## GLNC1 – Globin C1, Macaca mulatta

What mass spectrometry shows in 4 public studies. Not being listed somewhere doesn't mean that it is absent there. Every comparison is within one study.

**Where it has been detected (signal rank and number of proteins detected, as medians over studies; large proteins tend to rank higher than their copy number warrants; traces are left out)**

entorhinal cortex; #1 of 1300 (1 study)
primary visual cortex; #1 of 1200 (1 study)
liver; #3 of 4900 (1 study)
femoral artery; #3 of 3500 (1 study)
dorsolateral prefrontal cortex; #3 of 1100 (1 study)
frontal pole; #10 of 6000 (1 study)
stomach; #14 of 6600 (1 study)
uterus; #13 of 4800 (1 study)
ileocecum; #15 of 5300 (1 study)
cecum; #19 of 6500 (1 study)
duodenum; #19 of 5900 (1 study)
fallopian tube; #21 of 6400 (1 study)
skin of back; #33 of 5300 (1 study)
skeletal muscle; #290 of 2000 (1 study)

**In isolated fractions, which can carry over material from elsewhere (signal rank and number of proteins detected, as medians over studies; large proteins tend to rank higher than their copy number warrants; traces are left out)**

prefrontal cortex, heat-stable fraction; #66 of 1200 (1 study)
blood plasma, depleted of abundant proteins; #72 of 300 (1 study)